**NCAPG (Non-SMC condensin I complex subunit G), Bos taurus [F1MUI7]**

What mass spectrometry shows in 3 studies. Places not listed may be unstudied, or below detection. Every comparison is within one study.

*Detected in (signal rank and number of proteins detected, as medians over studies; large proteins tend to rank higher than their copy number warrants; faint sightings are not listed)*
myoblasts  rank 1500 of 4800 (1 study)
MDBK cells  rank 1300 of 3100 (1 study)
MDBK cells (Bos taurus with Caprine alphaherpesvirus 1)  rank 1300 of 3100 (1 study)
blastocyst  rank 1200 of 2000 (1 study)

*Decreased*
conventional differentiation medium vs undifferentiated myoblasts in myoblast medium [primary bovine myoblast lines derived from skeletal muscle and expanded in culture]: 2.6x (n=2)